Felis catus Beta-hexosaminidase subunit beta (HEXB)

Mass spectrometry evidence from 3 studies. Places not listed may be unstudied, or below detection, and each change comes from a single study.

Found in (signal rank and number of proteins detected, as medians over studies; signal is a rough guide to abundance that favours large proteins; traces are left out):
• oocytes; no. 720 of 3200 (1 study)
• renal cortex; no. 840 of 2600 (1 study)
• connective tissue; no. 770 of 1800 (1 study)
• renal medulla; no. 900 of 2400 (1 study)